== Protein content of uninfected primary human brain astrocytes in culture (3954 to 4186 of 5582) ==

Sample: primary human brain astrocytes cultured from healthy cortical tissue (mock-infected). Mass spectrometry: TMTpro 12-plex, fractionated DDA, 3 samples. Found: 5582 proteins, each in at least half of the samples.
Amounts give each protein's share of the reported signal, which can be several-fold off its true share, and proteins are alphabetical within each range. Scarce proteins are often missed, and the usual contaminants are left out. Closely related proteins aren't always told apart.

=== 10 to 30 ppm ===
Gene name	Protein id	Description
AAMDC	Q9H7C9	Mth938 domain-containing protein
ABCB6	Q9NP58	ATP-binding cassette sub-family B member 6
ABCB8	Q9NUT2	Mitochondrial potassium channel ATP-binding subunit
ACTR1B	P42025	Beta-centractin
ADH1B	P00325	All-trans-retinol dehydrogenase [NAD(+)] ADH1B
ADO	Q96SZ5	2-aminoethanethiol dioxygenase
AKAP17A	Q02040	A-kinase anchor protein 17A
ALG13	Q9NP73	UDP-N-acetylglucosamine transferase subunit ALG13
APBB2	Q92870	Amyloid beta precursor protein binding family B member 2
ARB2A	Q8WUF8	Cotranscriptional regulator ARB2A
ARFRP1	Q13795	ADP-ribosylation factor-related protein 1
ARL10	Q8N8L6	ADP-ribosylation factor-like protein 10
ARSK	Q6UWY0	Arylsulfatase K
ASCC1	Q8N9N2	Activating signal cointegrator 1 complex subunit 1
BACE2	Q9Y5Z0	Beta-secretase 2
BDH2	Q9BUT1	Dehydrogenase/reductase SDR family member 6
BOLA2	Q9H3K6	BolA-like protein 2
BPTF	Q12830	Nucleosome-remodeling factor subunit BPTF
BRCC3	P46736	Lys-63-specific deubiquitinase BRCC36
CACTIN	Q8WUQ7	Splicing factor Cactin
CAMK1D	Q8IU85	Calcium/calmodulin-dependent protein kinase type 1D
CASP6	P55212	Caspase-6
CCDC12	Q8WUD4	Coiled-coil domain-containing protein 12
CCNH	P51946	Cyclin-H
CDC27	P30260	Cell division cycle protein 27 homolog
CDK4	P11802	Cyclin-dependent kinase 4
CDK7	P50613	Cyclin-dependent kinase 7
CEP131	Q9UPN4	Centrosomal protein of 131 kDa
CHD1	O14646	Chromodomain-helicase-DNA-binding protein 1
CLDND1	Q9NY35	Claudin domain-containing protein 1
CLSTN1	O94985	Calsyntenin-1
CNNM3	Q8NE01	Metal transporter CNNM3
COA7	Q96BR5	Cytochrome c oxidase assembly factor 7
COPZ2	Q9P299	Coatomer subunit zeta-2
COQ3	Q9NZJ6	Ubiquinone biosynthesis O-methyltransferase, mitochondrial
CORO1A	P31146	Coronin-1A
CPA4	Q9UI42	Carboxypeptidase A4
CPT1C	Q8TCG5	Palmitoyl thioesterase CPT1C
CSTF2T	Q9H0L4	Cleavage stimulation factor subunit 2 tau variant
CUL7	Q14999	Cullin-7
CWC22	Q9HCG8	Pre-mRNA-splicing factor CWC22 homolog
CXADR	P78310	Coxsackievirus and adenovirus receptor
CYBRD1	Q53TN4	Plasma membrane ascorbate-dependent reductase CYBRD1
DAGLB	Q8NCG7	Diacylglycerol lipase-beta
DCAF1	Q9Y4B6	DDB1- and CUL4-associated factor 1
DCK	P27707	Deoxycytidine kinase
DCUN1D5	Q9BTE7	DCN1-like protein 5
DIPK2A	Q8NDZ4	Divergent protein kinase domain 2A
DNAJB14	Q8TBM8	DnaJ homolog subfamily B member 14
DNAJC2	Q99543	DnaJ homolog subfamily C member 2
DPAGT1	Q9H3H5	UDP-N-acetylglucosamine--dolichyl-phosphate N-acetylglucosaminephosphotransferase
DPF2	Q92785	Zinc finger protein ubi-d4
DSE	Q9UL01	Dermatan-sulfate epimerase
EED	O75530	Polycomb protein EED
EEFSEC	P57772	Selenocysteine-specific elongation factor
EFL1	Q7Z2Z2	Elongation factor-like GTPase 1
EMG1	Q92979	Ribosomal RNA small subunit methyltransferase NEP1
EML2	O95834	Echinoderm microtubule-associated protein-like 2
ENOPH1	Q9UHY7	Enolase-phosphatase E1
EPS8	Q12929	Epidermal growth factor receptor kinase substrate 8
ERCC3	P19447	General transcription and DNA repair factor IIH helicase/translocase subunit XPB
EXOSC4	Q9NPD3	Exosome complex component RRP41
EXTL3	O43909	Exostosin-like 3
FAM118B	Q9BPY3	Protein FAM118B
FAM20C	Q8IXL6	Extracellular serine/threonine protein kinase FAM20C
FASTKD2	Q9NYY8	FAST kinase domain-containing protein 2, mitochondrial
FDFT1	P37268	Squalene synthase
FKRP	Q9H9S5	Ribitol 5-phosphate transferase FKRP
FUT8	Q9BYC5	Alpha-(1,6)-fucosyltransferase
GALK1	P51570	Galactokinase
GATD1	Q8NB37	Glutamine amidotransferase-like class 1 domain-containing protein 1
GDPD1	Q8N9F7	Lysophospholipase D GDPD1
GGCT	O75223	Gamma-glutamylcyclotransferase
GNAT3	A8MTJ3	Guanine nucleotide-binding protein G(t) subunit alpha-3
GNPTG	Q9UJJ9	N-acetylglucosamine-1-phosphotransferase subunit gamma
GPR89B	P0CG08	Golgi pH regulator B
GRAMD2B	Q96HH9	GRAM domain-containing protein 2B
GXYLT1	Q4G148	Glucoside xylosyltransferase 1
HOMER3	Q9NSC5	Homer protein homolog 3
HSPA14	Q0VDF9	Heat shock 70 kDa protein 14
IKBKG	Q9Y6K9	NF-kappa-B essential modulator
IMP4	Q96G21	U3 small nucleolar ribonucleoprotein protein IMP4
INPP5K	Q9BT40	Inositol polyphosphate 5-phosphatase K
INTS12	Q96CB8	Integrator complex subunit 12
INTS6	Q9UL03	Integrator complex subunit 6
IQGAP2	Q13576	Ras GTPase-activating-like protein IQGAP2
IQSEC1	Q6DN90	IQ motif and SEC7 domain-containing protein 1
ITPRIP	Q8IWB1	Inositol 1,4,5-trisphosphate receptor-interacting protein
KIF6	Q6ZMV9	Kinesin-like protein KIF6
KRAS	P01116	GTPase KRas
KRI1	Q8N9T8	Protein KRI1 homolog
LANCL2	Q9NS86	LanC-like protein 2
LDAF1	Q96B96	Lipid droplet assembly factor 1
LGALS9	O00182	Galectin-9
LIMK2	P53671	LIM domain kinase 2
LMBRD1	Q9NUN5	Lysosomal cobalamin transport escort protein LMBD1
LPCAT3	Q6P1A2	Lysophospholipid acyltransferase 5
LRIG1	Q96JA1	Leucine-rich repeats and immunoglobulin-like domains protein 1
LRRC41	Q15345	Leucine-rich repeat-containing protein 41
LRRC4B	Q9NT99	Leucine-rich repeat-containing protein 4B
LRWD1	Q9UFC0	Leucine-rich repeat and WD repeat-containing protein 1
LTN1	O94822	E3 ubiquitin-protein ligase listerin
MBD1	Q9UIS9	Methyl-CpG-binding domain protein 1
MCEE	Q96PE7	Methylmalonyl-CoA epimerase, mitochondrial
MCMBP	Q9BTE3	Mini-chromosome maintenance complex-binding protein
MDN1	Q9NU22	Midasin
MED17	Q9NVC6	Mediator of RNA polymerase II transcription subunit 17
MICAL3	Q7RTP6	[F-actin]-monooxygenase MICAL3
MMAB	Q96EY8	Corrinoid adenosyltransferase MMAB
MPP1	Q00013	55 kDa erythrocyte membrane protein
MRAS	O14807	Ras-related protein M-Ras
MRM3	Q9HC36	rRNA methyltransferase 3, mitochondrial
MRPL12	P52815	Large ribosomal subunit protein bL12m
MRPS14	O60783	Small ribosomal subunit protein uS14m
MTCL1	Q9Y4B5	Microtubule cross-linking factor 1
MTIF2	P46199	Translation initiation factor IF-2, mitochondrial
MTPAP	Q9NVV4	Poly(A) RNA polymerase, mitochondrial
NDRG1	Q92597	Protein NDRG1
NEDD4L	Q96PU5	E3 ubiquitin-protein ligase NEDD4-like
NGLY1	Q96IV0	Peptide-N(4)-(N-acetyl-beta-glucosaminyl)asparagine amidase
NLGN4X	Q8N0W4	Neuroligin-4, X-linked
NMNAT1	Q9HAN9	Nicotinamide/nicotinic acid mononucleotide adenylyltransferase 1
NOP14	P78316	Nucleolar protein 14
NRDC	O43847	Nardilysin
NSUN5	Q96P11	28S rRNA (cytosine-C(5))-methyltransferase
OGDHL	Q9ULD0	2-oxoglutarate dehydrogenase-like, mitochondrial
OGFR	Q9NZT2	Opioid growth factor receptor
OSTM1	Q86WC4	Osteopetrosis-associated transmembrane protein 1
PAFAH2	Q99487	Platelet-activating factor acetylhydrolase 2, cytoplasmic
PARD3	Q8TEW0	Partitioning defective 3 homolog
PARD6B	Q9BYG5	Partitioning defective 6 homolog beta
PARS2	Q7L3T8	Probable proline--tRNA ligase, mitochondrial
PCNP	Q8WW12	PEST proteolytic signal-containing nuclear protein
PHLDA1	Q8WV24	Pleckstrin homology-like domain family A member 1
PISD	Q9UG56	Phosphatidylserine decarboxylase proenzyme, mitochondrial
PKP2	Q99959	Plakophilin-2
PLPP1	O14494	Phospholipid phosphatase 1
PNKP	Q96T60	Bifunctional polynucleotide phosphatase/kinase
POLR1A	O95602	DNA-directed RNA polymerase I subunit RPA1
POLR1B	Q9H9Y6	DNA-directed RNA polymerase I subunit RPA2
POMT2	Q9UKY4	Protein O-mannosyl-transferase 2
PPAN	Q9NQ55	Suppressor of SWI4 1 homolog
PRKCI	P41743	Protein kinase C iota type
PRNP	P04156	Major prion protein
PRPF39	Q86UA1	Pre-mRNA-processing factor 39
PRPS2	P11908	Ribose-phosphate pyrophosphokinase 2
PRPSAP2	O60256	Phosphoribosyl pyrophosphate synthase-associated protein 2
PSMG1	O95456	Proteasome assembly chaperone 1
PTGR2	Q8N8N7	Prostaglandin reductase 2
PTPN14	Q15678	Tyrosine-protein phosphatase non-receptor type 14
PTPRA	P18433	Receptor-type tyrosine-protein phosphatase alpha
PTPRF	P10586	Receptor-type tyrosine-protein phosphatase F
PWP1	Q13610	Periodic tryptophan protein 1 homolog
Q6ZSR9	Q6ZSR9	Uncharacterized protein FLJ45252
QPCTL	Q9NXS2	Glutaminyl-peptide cyclotransferase-like protein
RAB30	Q15771	Ras-related protein Rab-30
RABAC1	Q9UI14	Prenylated Rab acceptor protein 1
RABGEF1	Q9UJ41	Rab5 GDP/GTP exchange factor
RALGAPB	Q86X10	Ral GTPase-activating protein subunit beta
RB1	P06400	Retinoblastoma-associated protein
REPS1	Q96D71	RalBP1-associated Eps domain-containing protein 1
RFC1	P35251	Replication factor C subunit 1
RFC5	P40937	Replication factor C subunit 5
RFT1	Q96AA3	Man(5)GlcNAc(2)-PP-dolichol translocation protein RFT1
RING1	Q06587	E3 ubiquitin-protein ligase RING1
RIPOR1	Q6ZS17	Rho family-interacting cell polarization regulator 1
RMC1	Q96DM3	Regulator of MON1-CCZ1 complex
RNF121	Q9H920	E3 ubiquitin ligase RNF121
RNF149	Q8NC42	E3 ubiquitin-protein ligase RNF149
RNF185	Q96GF1	E3 ubiquitin-protein ligase RNF185
ROBO1	Q9Y6N7	Roundabout homolog 1
RPP25L	Q8N5L8	Ribonuclease P protein subunit p25-like protein
RPP40	O75818	Ribonuclease P protein subunit p40
SCLY	Q96I15	Selenocysteine lyase
SEC23B	Q15437	Protein transport protein Sec23B
SELENOT	P62341	Thioredoxin reductase-like selenoprotein T
SERF2	P84101	Small EDRK-rich factor 2
SETD7	Q8WTS6	Histone-lysine N-methyltransferase SETD7
SEZ6L2	Q6UXD5	Seizure 6-like protein 2
SHB	Q15464	SH2 domain-containing adapter protein B
SHOC2	Q9UQ13	Leucine-rich repeat protein SHOC-2
SHTN1	A0MZ66	Shootin-1
SIN3B	O75182	Paired amphipathic helix protein Sin3b
SLC2A3	P11169	Solute carrier family 2, facilitated glucose transporter member 3
SLC30A5	Q8TAD4	Proton-coupled zinc antiporter SLC30A5
SLC35A1	P78382	CMP-sialic acid transporter
SLC9A6	Q92581	Sodium/hydrogen exchanger 6
SLC9A7	Q96T83	Sodium/hydrogen exchanger 7
SMAD4	Q13485	Mothers against decapentaplegic homolog 4
SMAD5	Q99717	Mothers against decapentaplegic homolog 5
SMIM12	Q96EX1	Small integral membrane protein 12
SMTN	P53814	Smoothelin
SNX7	Q9UNH6	Sorting nexin-7
SNX8	Q9Y5X2	Sorting nexin-8
SPG11	Q96JI7	Spatacsin
SPOCK1	Q08629	Testican-1
SRFBP1	Q8NEF9	Serum response factor-binding protein 1
SYNC	Q9H7C4	Syncoilin
SYNJ2	O15056	Synaptojanin-2
SYNPO2	Q9UMS6	Synaptopodin-2
TAF6	P49848	Transcription initiation factor TFIID subunit 6
TBC1D23	Q9NUY8	TBC1 domain family member 23
TBCEL	Q5QJ74	Tubulin-specific chaperone cofactor E-like protein
TERF2	Q15554	Telomeric repeat-binding factor 2
TEX2	Q8IWB9	Testis-expressed protein 2
TIMM17A	Q99595	Mitochondrial import inner membrane translocase subunit Tim17-A
TIMM21	Q9BVV7	Mitochondrial import inner membrane translocase subunit Tim21
TINAGL1	Q9GZM7	Tubulointerstitial nephritis antigen-like
TLCD3A	Q8TBR7	TLC domain-containing protein 3A
TM7SF3	Q9NS93	Transmembrane 7 superfamily member 3
TMEM131	Q92545	Transmembrane protein 131
TMEM161A	Q9NX61	Transmembrane protein 161A
TOX4	O94842	TOX high mobility group box family member 4
TRAPPC11	Q7Z392	Trafficking protein particle complex subunit 11
TRAPPC5	Q8IUR0	Trafficking protein particle complex subunit 5
TRIM21	P19474	E3 ubiquitin-protein ligase TRIM21
TRIM22	Q8IYM9	E3 ubiquitin-protein ligase TRIM22
TSPYL1	Q9H0U9	Testis-specific Y-encoded-like protein 1
TTF2	Q9UNY4	Transcription termination factor 2
TWSG1	Q9GZX9	Twisted gastrulation protein homolog 1
UAP1L1	Q3KQV9	UDP-N-acetylhexosamine pyrophosphorylase-like protein 1
UBE2J2	Q8N2K1	Ubiquitin-conjugating enzyme E2 J2
UBL3	O95164	Ubiquitin-like protein 3
VAV2	P52735	Guanine nucleotide exchange factor VAV2
VPS35L	Q7Z3J2	VPS35 endosomal protein-sorting factor-like
VPS51	Q9UID3	Vacuolar protein sorting-associated protein 51 homolog
WDR33	Q9C0J8	pre-mRNA 3' end processing protein WDR33
WDR70	Q9NW82	WD repeat-containing protein 70
WDR74	Q6RFH5	WD repeat-containing protein 74
WIZ	O95785	Protein Wiz
WRNIP1	Q96S55	ATPase WRNIP1
XYLT2	Q9H1B5	Xylosyltransferase 2
ZHX2	Q9Y6X8	Zinc fingers and homeoboxes protein 2